CG14235, Cytochrome c oxidase subunit in Drosophila melanogaster

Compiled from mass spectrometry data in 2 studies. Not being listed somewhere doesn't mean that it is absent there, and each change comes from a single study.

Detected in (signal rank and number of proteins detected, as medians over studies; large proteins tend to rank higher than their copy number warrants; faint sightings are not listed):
- female reproductive tract  rank 110 of 1700 (1 study)
- whole body  rank 230 of 3100 (1 study)
- male accessory gland  rank 330 of 1500 (1 study)